OsJ_19875 – 1,3-beta-glucan synthase, Oryza sativa [B9FR59]

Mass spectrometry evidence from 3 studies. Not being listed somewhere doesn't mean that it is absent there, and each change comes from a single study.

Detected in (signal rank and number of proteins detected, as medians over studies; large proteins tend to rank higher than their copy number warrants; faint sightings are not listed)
cultured cells	no. 590 of 1900 (1 study)
seed	no. 1900 of 6000 (1 study)
leaf	no. 3200 of 7700 (2 studies, 2800 to 3700)

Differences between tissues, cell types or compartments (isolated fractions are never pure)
Oryza sativa; seed vs leaf: 1.7× higher (n=3)